**LOC_Os03g44660 (5'-nucleotidase), Oryza sativa [A0A0P0W0Q9]**

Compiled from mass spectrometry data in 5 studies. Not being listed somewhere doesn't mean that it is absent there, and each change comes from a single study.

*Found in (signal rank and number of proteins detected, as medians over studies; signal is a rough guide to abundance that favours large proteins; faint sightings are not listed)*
- seed | no. 2000 of 6000 (1 study)
- anther | no. 1100 of 1700 (1 study)
- leaf | no. 3800 of 6800 (4 studies, 1500 to 4600)

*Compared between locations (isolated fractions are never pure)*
- seed vs leaf, in Oryza sativa: 2.3-fold higher (n=3)